**At5g12320 (ankyrin repeat family protein), Arabidopsis thaliana**

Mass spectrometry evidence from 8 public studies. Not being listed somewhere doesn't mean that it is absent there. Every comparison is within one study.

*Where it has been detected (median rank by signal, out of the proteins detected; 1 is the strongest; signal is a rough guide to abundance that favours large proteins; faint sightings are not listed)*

  cultured cells — #1000 of 2800 (1 study)
  cell suspension culture — #2200 of 4800 (1 study)
  whole plant — #4100 of 10000 (1 study)
  seedling — #4200 of 6100 (3 studies, 3800 to 4400)

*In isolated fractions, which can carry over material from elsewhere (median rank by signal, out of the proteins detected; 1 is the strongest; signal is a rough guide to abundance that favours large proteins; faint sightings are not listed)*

  cell suspension culture, soluble fraction — #1400 of 6000 (1 study)

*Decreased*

  Cvi-0 vs Col-0, imbibed seeds, monosomal fraction [seeds of Arabidopsis thaliana accession Cvi-0 vs seeds of Arabidopsis thaliana accession Col-0]: 4.9x (n=3)